**UBXN2B (UBX domain-containing protein 2B) in Homo sapiens**

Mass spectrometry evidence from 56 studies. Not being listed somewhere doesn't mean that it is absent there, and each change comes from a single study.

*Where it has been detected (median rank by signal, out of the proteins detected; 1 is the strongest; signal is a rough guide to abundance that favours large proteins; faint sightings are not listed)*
2-cell embryo: no. 800 of 6100 (1 study)
RPE1 cells: no. 1600 of 3000 (1 study)
telencephalic organoids: no. 3400 of 5900 (1 study)
neutrophils: no. 3200 of 5000 (1 study)
neurons: no. 3500 of 5800 (1 study)
prefrontal cortex: no. 4300 of 8500 (1 study)
LNCaP AI cells: no. 3800 of 6700 (1 study)
cortical organoids: no. 3700 of 6100 (1 study)
double-positive cells: no. 3600 of 5800 (1 study)
neural progenitor cells: no. 3800 of 5700 (1 study)
cerebral cortex: no. 3800 of 5500 (1 study)
A549 cells: no. 4700 of 7900 (5 studies, 2900 to 5900)
hippocampal graft (Homo sapiens with Mus musculus): no. 4700 of 7600 (1 study)
BT-549 cells: no. 4800 of 7500 (1 study)
PSN1 cells: no. 5200 of 8900 (1 study)
glioblastoma cells: no. 4700 of 7200 (1 study)
A549-hACE2 cells: no. 4600 of 6700 (1 study)
A549-hACE2 cells (Homo sapiens with Severe acute respiratory syndrome coronavirus 2): no. 4600 of 6700 (1 study)
U2OS cells: no. 4900 of 7700 (4 studies, 4000 to 5900)
HFFF-TERT fibroblasts: no. 4700 of 7000 (1 study)
induced pluripotent stem cells: no. 5400 of 8800 (2 studies, 4800 to 6100)
HFFF-TERT fibroblasts (Homo sapiens with Vaccinia virus): no. 4900 of 7200 (1 study)
HEK293T cells: no. 5600 of 8100 (3 studies, 4200 to 5700)
embryoid bodies: no. 6200 of 9500 (1 study)
Huh7 cells: no. 6900 of 11000 (1 study)
SH-SY5Y cells: no. 6500 of 9400 (1 study)
MDA-MB-468 cells: no. 7300 of 11000 (1 study)

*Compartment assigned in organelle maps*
cytosol, including cytoskeleton: HCC827 cells
cytosol: HEK293 cells

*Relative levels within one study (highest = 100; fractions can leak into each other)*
haematopoietic and lymphoid cancer cell lines 100, bone cancer cell lines 80, urinary tract cancer cells 74, lung cancer cell lines 64, down to biliary tract cancer cell lines 32
BT-549 cells 100, HCC1954 cells 74, HCC1937 cells 67, MCF7 cells 62, down to HCC1569 cells 42
T47D cells 100, HCC38 cells 80, HCC1143 cells 77, CAL-51 cells 73, down to HCC1419 cells 57
BT-549 cells 100, SUM185PE cells 84, HCC1599 cells 66, HCC1937 cells 63, down to MDA-MB-231 cells 36
SK-N-AS cells 100, HEK293T cells 29

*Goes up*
cortical organoids (IDMA medium) vs undifferentiated iPSCs, in 10-week cortical organoids differentiated from human induced pluripotent stem cells vs human induced pluripotent stem cells (UCLiOO017-A-1 line): 3.6× (n=3)
cortical organoids (BrainPhys medium) vs undifferentiated iPSCs, in 10-week cortical organoids differentiated from human induced pluripotent stem cells vs human induced pluripotent stem cells (UCLiOO017-A-1 line): 2.7× (n=3)
dengue virus 2 infection vs mock, in empty-vector control cells, in human Huh7.5 hepatoma cells transduced with lentivirus: 3× (n=5)
serum starvation (0.01% FBS, 1 day) vs complete medium, in proliferative early-passage human IMR90 lung fibroblasts: 2.2× (n=3)
day 12 vs day 0 of neuronal differentiation, in H9 human embryonic stem cells differentiating into induced neurons by NGN2 induction: 1.5× (n=2)
day 7 of neuronal induction vs undifferentiated iPSCs, in human iPSC-derived cells carrying doxycycline-inducible NGN2, cultured feeder-free: 1.9× (n=3)
day 14 of neuronal induction vs undifferentiated iPSCs, in human iPSC-derived cells carrying doxycycline-inducible NGN2, cultured feeder-free: 2.4× (n=3)
passage 0 vs day 17 of differentiation, in human induced pluripotent stem cells differentiated into keratinocytes in culture: 1.8× (n=5)
differentiation day 3 (72 h) vs proliferating myoblasts (day -1), in immortalized human KM155C25 skeletal muscle satellite cells: 1.5× (n=3)
differentiation day 4 (96 h) vs proliferating myoblasts (day -1), in immortalized human KM155C25 skeletal muscle satellite cells: 1.5× (n=3)
cisplatin-resistant vs cisplatin-sensitive, in human MDA-MB-231 triple-negative breast cancer cells: 1.8× (n=3)
day 3 vs day 0 of neuronal induction, 2D culture, in human ReNcell neural stem cells differentiated into neurons: 1.4× (n=2)
day 8 vs day 0 of neuronal induction, 2D culture, in human ReNcell neural stem cells differentiated into neurons: 1.4× (n=2)
day 18 vs day 0 of neuronal induction, 2D culture, in human ReNcell neural stem cells differentiated into neurons: 1.4× (n=2)

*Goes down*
influenza A virus infection (18 h) vs mock, in human A549 cells: 1.6× (n=3)
WEHI-092 (10 µM, 6 h) vs DMSO, in human DLD-1 colorectal cancer cells: 2× (n=5)
WEHI-092 (6 h) vs DMSO, in human DLD-1 colorectal adenocarcinoma cells: 2× (n=5)
COX6B1 knockout vs wild type, in human HEK293 cells: quantified only in Wild type (n=3)
hypoxia (1% O2, 1 week) vs normoxia (21% O2), in human HEK293 wild-type cells: 2.9× (n=3)
miR-34a vs negative control siRNA, in human HEK293T cells: 1.4× (n=5)
abasic-modified miR-34a vs negative control siRNA, in human HEK293T cells: 1.5× (n=5)
cysteine-free medium vs complete medium (24 h), in human HEK293T cells: 1.6× (n=4)
RSL3 vs vehicle (DMSO), in human HT-1080 fibrosarcoma cells: 1.8× (n=3)
day 2 vs day 0 of neuronal differentiation, in H9 human embryonic stem cells differentiating into induced neurons by NGN2 induction: 1.5× (n=2)
day 17 of differentiation vs day 0, in human induced pluripotent stem cells differentiated into keratinocytes in culture: 1.8× (n=5)
HSV-1 (MOI 1, 5 days) vs mock infection, in human iPSC-derived (KOLF2.1J) neurons differentiated for 21 days: 1.6× (n=3)
day 21 of differentiation vs day 0 iPSCs, in human Ff-I01 iPSCs differentiated into hepatocyte-like cells in 2D culture: 3.1× (n=3)
5 uM brequinar (24 h) vs DMSO, in human PaTu-8988T pancreatic cancer cells: 1.6× (n=3)
MVA infection (12 h) vs mock-infected (12 h), in PMA-differentiated human THP-1 macrophages: 1.7× (n=2)
MVA infection with cytosine arabinoside (12 h) vs mock-infected (12 h), in PMA-differentiated human THP-1 macrophages: 1.9× (n=2)
CPSF6 knockdown vs non-silencing control, both at 37 °C, in human U-2 OS osteosarcoma cells: quantified only in control 37 °C (n=4)

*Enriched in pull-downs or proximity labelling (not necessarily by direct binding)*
HA-tagged VCP pull-down vs empty-vector control pull-down, mock-infected, in anti-HA pull-downs from human Huh7.5 hepatoma cells: quantified only in VCP mock (n=5)

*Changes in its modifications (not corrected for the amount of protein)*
S216 phosphorylation (Q14CS0): okadaic acid vs untreated, in human retinal pigment epithelial cells: 1.5× higher (n=3)
S235 phosphorylation (Q14CS0): 10% serum (10 min) vs untreated, in human DLD-1 cells: 45× higher (n=4)
S235 phosphorylation (Q14CS0): lapatinib (24 h) vs DMSO, in human OE19 oesophageal adenocarcinoma cells: 3.3× lower (n=3)
S56 phosphorylation (Q14CS0): 10% serum (10 min) vs untreated, in human BT-474 cells: 1.7× higher (n=4)
S56 and/or T59 phosphorylation (Q14CS0): Salmonella infection (30 min) vs uninfected, in human HCT116 cells: 5.3× higher (n=3)
S56 and/or T59 phosphorylation (Q14CS0): Salmonella infection (2 h) vs uninfected, in human HCT116 cells: 2.5× higher (n=3)
S56 and/or T59 phosphorylation (Q14CS0): Salmonella infection for 2 h vs 30 min, in human HCT116 cells: 2.4× lower (n=3)
S66 phosphorylation (Q14CS0): 10% serum (10 min) vs untreated, in human BT-474 cells: 3.2× lower (n=4)
S66 phosphorylation (Q14CS0): 10% serum (10 min) vs untreated, in human cardiac myocytes (HCM) in culture: 3× higher (n=4)
S66 phosphorylation (Q14CS0): 10% serum (10 min) vs untreated, in human DLD-1 cells: 4.3× higher (n=4)
S66 phosphorylation (Q14CS0): 10% serum (10 min) vs untreated, in human ML-1 cells: 4.3× higher (n=4)
T59 phosphorylation (Q14CS0): 10% serum (10 min) vs untreated, in human BT-474 cells: 1.7× higher (n=4)